Bos taurus CASP8 – Caspase 8

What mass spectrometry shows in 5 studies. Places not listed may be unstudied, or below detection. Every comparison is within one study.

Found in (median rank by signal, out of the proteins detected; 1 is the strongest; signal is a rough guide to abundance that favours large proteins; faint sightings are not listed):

- myoblasts	no. 1300 of 4800 (1 study)
- MDBK cells (Bos taurus with Caprine alphaherpesvirus 1)	no. 1700 of 3100 (1 study)
- MDBK cells	no. 1700 of 3100 (1 study)
- submandibular gland	no. 2000 of 3100 (1 study)
- granulosa cells	no. 2400 of 4100 (1 study)
- kidney	no. 3600 of 5200 (1 study)